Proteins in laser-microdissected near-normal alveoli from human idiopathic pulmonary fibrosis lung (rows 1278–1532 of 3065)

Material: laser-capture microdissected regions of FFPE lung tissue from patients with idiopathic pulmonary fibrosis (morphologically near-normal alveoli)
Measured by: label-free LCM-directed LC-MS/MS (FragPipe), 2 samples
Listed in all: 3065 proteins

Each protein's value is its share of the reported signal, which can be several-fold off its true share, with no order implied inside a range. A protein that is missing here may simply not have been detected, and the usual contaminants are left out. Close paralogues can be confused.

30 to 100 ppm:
AAMDC (Mth938 domain-containing protein); ABCD3 (ATP-binding cassette sub-family D member 3); ACSL1 (Long-chain-fatty-acid--CoA ligase 1); ACTB (Actin, cytoplasmic 1); ADAR (Double-stranded RNA-specific adenosine deaminase); AIP (AH receptor-interacting protein); ALDH16A1 (Aldehyde dehydrogenase family 16 member A1); ALDH3A1 (Aldehyde dehydrogenase, dimeric NADP-preferring); API5 (Apoptosis inhibitor 5); APOC2 (Apolipoprotein C-II); APOL2 (Apolipoprotein L2); APPL1 (DCC-interacting protein 13-alpha); ARPC1A (Actin-related protein 2/3 complex subunit 1A); ATP2B4 (Plasma membrane calcium-transporting ATPase 4); ATP5MG (ATP synthase F(0) complex subunit g, mitochondrial); ATP6V1H (V-type proton ATPase subunit H); BASP1 (Brain acid soluble protein 1).
BORCS5 (BLOC-1-related complex subunit 5); BPGM (Bisphosphoglycerate mutase); BRK1 (Protein BRICK1); C1QBP (Complement component 1 Q subcomponent-binding protein, mitochondrial); C1QC (Complement C1q subcomponent subunit C); C8A (Complement component C8 alpha chain); CCDC47 (PAT complex subunit CCDC47); CD14 (Monocyte differentiation antigen CD14); CDH5 (Cadherin-5); CFD (Complement factor D); CIRBP (Cold-inducible RNA-binding protein); CLIC2 (Chloride intracellular channel protein 2); CLIC6 (Chloride intracellular channel protein 6); CNBP (CCHC-type zinc finger nucleic acid binding protein); COBLL1 (Cordon-bleu protein-like 1); COL16A1 (Collagen alpha-1(XVI) chain); COPE (Coatomer subunit epsilon).
COPS3 (COP9 signalosome complex subunit 3); COPS4 (COP9 signalosome complex subunit 4); COPS8 (COP9 signalosome complex subunit 8); COX7A2 (Cytochrome c oxidase subunit 7A2, mitochondrial); CPNE1 (Copine-1); CRK (Adapter molecule crk); CRYL1 (Lambda-crystallin homolog); CSDE1 (Cold shock domain-containing protein E1); CSK (Tyrosine-protein kinase CSK); CSTF2T (Cleavage stimulation factor subunit 2 tau variant); CTSA (Lysosomal protective protein); CTSS (Cathepsin S); CYC1 (Cytochrome c1, heme protein, mitochondrial); CYRIB (CYFIP-related Rac1 interactor B); DDRGK1 (DDRGK domain-containing protein 1); DDX6 (Probable ATP-dependent RNA helicase DDX6); DEK (Protein DEK).
DENR (Density-regulated protein); DIAPH1 (Protein diaphanous homolog 1); DNAJB11 (DnaJ homolog subfamily B member 11); DNAJC3 (DnaJ homolog subfamily C member 3); DNAJC8 (DnaJ homolog subfamily C member 8); DNPH1 (5-hydroxymethyl-dUMP N-hydrolase); DOCK7 (Dedicator of cytokinesis protein 7); DSP (Desmoplakin); DYNC1LI2 (Cytoplasmic dynein 1 light intermediate chain 2); EIF1 (Eukaryotic translation initiation factor 1); EIF3A (Eukaryotic translation initiation factor 3 subunit A); EIF3G (Eukaryotic translation initiation factor 3 subunit G); EIF3H (Eukaryotic translation initiation factor 3 subunit H); EIF3J (Eukaryotic translation initiation factor 3 subunit J); EIF3K (Eukaryotic translation initiation factor 3 subunit K); EIF4G1 (Eukaryotic translation initiation factor 4 gamma 1); EML4 (Echinoderm microtubule-associated protein-like 4).
ENDOD1 (Endonuclease domain-containing 1 protein); EPDR1 (Mammalian ependymin-related protein 1); ERAP1 (Endoplasmic reticulum aminopeptidase 1); ERGIC1 (Endoplasmic reticulum-Golgi intermediate compartment protein 1); ERO1A (ERO1-like protein alpha); ETF1 (Eukaryotic peptide chain release factor subunit 1); EVL (Ena/VASP-like protein); FABP3 (Fatty acid-binding protein, heart); FAHD1 (Oxaloacetate tautomerase FAHD1, mitochondrial); FBL (rRNA 2'-O-methyltransferase fibrillarin); FDXR (NADPH:adrenodoxin oxidoreductase, mitochondrial); FKBP9 (Peptidyl-prolyl cis-trans isomerase FKBP9); FLII (Protein flightless-1 homolog); FLOT2 (Flotillin-2); FUBP3 (Far upstream element-binding protein 3); FXR1 (RNA-binding protein FXR1); G3BP1 (Ras GTPase-activating protein-binding protein 1).
GBP1 (Guanylate-binding protein 1); GET3 (ATPase GET3); GIMAP1 (GTPase IMAP family member 1); GMFB (Glia maturation factor beta); GMPPA (Mannose-1-phosphate guanylyltransferase regulatory subunit alpha); GPRC5A (Retinoic acid-induced protein 3); GPS1 (COP9 signalosome complex subunit 1); GPX4 (Phospholipid hydroperoxide glutathione peroxidase GPX4); GSPT1 (Eukaryotic peptide chain release factor GTP-binding subunit ERF3A); GTF2I (General transcription factor II-I); GUSB (Beta-glucuronidase); HACD3 (Very-long-chain (3R)-3-hydroxyacyl-CoA dehydratase 3); HAGH (Hydroxyacylglutathione hydrolase, mitochondrial); HCFC1 (Host cell factor 1); HEBP2 (Heme-binding protein 2); HEXA (Beta-hexosaminidase subunit alpha); HIBCH (3-hydroxyisobutyryl-CoA hydrolase, mitochondrial).
HINT2 (Adenosine 5'-monophosphoramidase HINT2); HLA-C (HLA class I histocompatibility antigen, C alpha chain); HNRNPAB (Heterogeneous nuclear ribonucleoprotein A/B); HNRNPDL (Heterogeneous nuclear ribonucleoprotein D-like); HNRNPH2 (Heterogeneous nuclear ribonucleoprotein H2); HOPX (Homeodomain-only protein); HSPA2 (Heat shock-related 70 kDa protein 2); HSPB8 (Heat shock protein beta-8); IGHG4 (Immunoglobulin heavy constant gamma 4); IGHV4-61 (Immunoglobulin heavy variable 4-61); IGKV1D-13 (Immunoglobulin kappa variable 1D-13); IGKV2D-29 (Immunoglobulin kappa variable 2D-29); JUP (Junction plakoglobin); KLC1 (Kinesin light chain 1); KPNA4 (Importin subunit alpha-3); LARS1 (Leucine--tRNA ligase, cytoplasmic); LIN7C (Protein lin-7 homolog C).
LMAN2 (Vesicular integral-membrane protein VIP36); LONP1 (Lon protease homolog, mitochondrial); LPCAT1 (Lysophosphatidylcholine acyltransferase 1); LRBA (Lipopolysaccharide-responsive and beige-like anchor protein); LRG1 (Leucine-rich alpha-2-glycoprotein); LRPAP1 (Alpha-2-macroglobulin receptor-associated protein); LRPPRC (Leucine-rich PPR motif-containing protein, mitochondrial); LRRFIP1 (Leucine-rich repeat flightless-interacting protein 1); LSM2 (U6 snRNA-associated Sm-like protein LSm2); LSM3 (U6 snRNA-associated Sm-like protein LSm3); LSM5 (U6 snRNA-associated Sm-like protein LSm5); LTBP4 (Latent-transforming growth factor beta-binding protein 4); LUC7L2 (Putative RNA-binding protein Luc7-like 2); MARCKSL1 (MARCKS-related protein); MAT2B (Methionine adenosyltransferase 2 subunit beta); MBNL1 (Muscleblind-like protein 1); MMRN2 (Multimerin-2).
MOGS (Mannosyl-oligosaccharide glucosidase); MTPN (Myotrophin); MX1 (Interferon-induced GTP-binding protein Mx1); MYO1G (Unconventional myosin-Ig); NAP1L1 (Nucleosome assembly protein 1-like 1); NCEH1 (Neutral cholesterol ester hydrolase 1); NEBL (Nebulette); NEXN (Nexilin); NFKB1 (Nuclear factor NF-kappa-B p105 subunit); NIT1 (Deaminated glutathione amidase); NSF (Vesicle-fusing ATPase); NUDT21 (Cleavage and polyadenylation specificity factor subunit 5); PAFAH1B3 (Platelet-activating factor acetylhydrolase IB subunit alpha1); PALM (Paralemmin-1); PAPSS2 (Bifunctional 3'-phosphoadenosine 5'-phosphosulfate synthase 2); PAXX (Protein PAXX); PBXIP1 (Pre-B-cell leukemia transcription factor-interacting protein 1).
PCK2 (Phosphoenolpyruvate carboxykinase [GTP], mitochondrial); PCNA (Proliferating cell nuclear antigen); PCNP (PEST proteolytic signal-containing nuclear protein); PCYT1A (Choline-phosphate cytidylyltransferase A); PDCD6 (Programmed cell death protein 6); PDLIM4 (PDZ and LIM domain protein 4); PITPNB (Phosphatidylinositol transfer protein beta isoform); PLA2G2A (Phospholipase A2, membrane associated); PLEKHO2 (Pleckstrin homology domain-containing family O member 2); PLGRKT (Plasminogen receptor (KT)); POTEKP (Putative beta-actin-like protein 3); PPP1CB (Serine/threonine-protein phosphatase PP1-beta catalytic subunit); PPP1R13L (RelA-associated inhibitor); PPP1R7 (Protein phosphatase 1 regulatory subunit 7); PRKACA (cAMP-dependent protein kinase catalytic subunit alpha); PRKAR1A (cAMP-dependent protein kinase type I-alpha regulatory subunit); PRKG1 (cGMP-dependent protein kinase 1).
PRPF8 (Pre-mRNA-processing-splicing factor 8); PRTN3 (Myeloblastin); PRX (Periaxin); PSMB3 (Proteasome subunit beta type-3); PSMB5 (Proteasome subunit beta type-5); PSMC3 (26S proteasome regulatory subunit 6A); PSMD1 (26S proteasome non-ATPase regulatory subunit 1); PSMD3 (26S proteasome non-ATPase regulatory subunit 3); PSMD5 (26S proteasome non-ATPase regulatory subunit 5); PSMF1 (Proteasome inhibitor PI31 subunit); PTGDS (Prostaglandin-H2 D-isomerase); PTGIS (Prostacyclin synthase); PTK7 (Inactive tyrosine-protein kinase 7); PTPN13 (Tyrosine-protein phosphatase non-receptor type 13); PTPN6 (Tyrosine-protein phosphatase non-receptor type 6); PYGL (Glycogen phosphorylase, liver form); QARS1 (Glutamine--tRNA ligase).
QSOX1 (Sulfhydryl oxidase 1); RAB21 (Ras-related protein Rab-21); RAB27A (Ras-related protein Rab-27A); RAB5A (Ras-related protein Rab-5A); RAP1A (Ras-related protein Rap-1A); RBBP4 (Histone-binding protein RBBP4); RBM12 (RNA-binding protein 12); RCN1 (Reticulocalbin-1); RCN3 (Reticulocalbin-3); RECQL (ATP-dependent DNA helicase Q1); RENBP (N-acylglucosamine 2-epimerase); REXO2 (Oligoribonuclease, mitochondrial); RNASE2 (Non-secretory ribonuclease); ROCK2 (Rho-associated protein kinase 2); RP2 (Protein XRP2); RPL10 (Large ribosomal subunit protein uL16); RPS6KA3 (Ribosomal protein S6 kinase alpha-3).
RTRAF (RNA transcription, translation and transport factor protein); S100A16 (Protein S100-A16); SACM1L (Phosphatidylinositol-3-phosphatase SAC1); SCP2 (Sterol carrier protein 2); SCRN1 (Secernin-1); SDHB (Succinate dehydrogenase [ubiquinone] iron-sulfur subunit, mitochondrial); SEC13 (Protein SEC13 homolog); SEC24C (Protein transport protein Sec24C); SELENOH (Selenoprotein H); SEPTIN8 (Septin-8); SERPINF2 (Alpha-2-antiplasmin); SGSH (N-sulphoglucosamine sulphohydrolase); SH3GLB1 (Endophilin-B1); SH3GLB2 (Endophilin-B2); SHMT2 (Serine hydroxymethyltransferase, mitochondrial); SLC25A1 (Tricarboxylate transport protein, mitochondrial); SLC25A4 (ADP/ATP translocase 1).
SMCHD1 (Structural maintenance of chromosomes flexible hinge domain-containing protein 1); SNAP23 (Synaptosomal-associated protein 23); SNRPA (U1 small nuclear ribonucleoprotein A); SNRPD1 (Small nuclear ribonucleoprotein Sm D1); SNRPF (Small nuclear ribonucleoprotein F); SNTB1 (Beta-1-syntrophin); SORBS2 (Sorbin and SH3 domain-containing protein 2); SPCS2 (Signal peptidase complex subunit 2); SRP68 (Signal recognition particle subunit SRP68); SRPRA (Signal recognition particle receptor subunit alpha); SRPRB (Signal recognition particle receptor subunit beta); SRRM2 (Serine/arginine repetitive matrix protein 2); SSR1 (Translocon-associated protein subunit alpha); STRAP (Serine-threonine kinase receptor-associated protein); SUCLA2 (Succinate--CoA ligase [ADP-forming] subunit beta, mitochondrial); SUN2 (SUN domain-containing protein 2); SYNPO (Synaptopodin).
THBS1 (Thrombospondin-1); TNS3 (Tensin-3); TOLLIP (Toll-interacting protein); TOM1 (Target of Myb1 membrane trafficking protein); TOMM70 (Mitochondrial import receptor subunit TOM70); TOR1AIP1 (Torsin-1A-interacting protein 1); TPD52 (Tumor protein D52); TRIM25 (E3 ubiquitin/ISG15 ligase TRIM25); TXNDC12 (Thioredoxin domain-containing protein 12); TXNL1 (Thioredoxin-like protein 1); UBE2L6 (Ubiquitin/ISG15-conjugating enzyme E2 L6); UBXN1 (UBX domain-containing protein 1); UCHL3 (Ubiquitin carboxyl-terminal hydrolase isozyme L3); USP9X (Ubiquitin carboxyl-terminal hydrolase 9X); WAS (Actin nucleation-promoting factor WAS); XPNPEP1 (Xaa-Pro aminopeptidase 1); XPO1 (Exportin-1).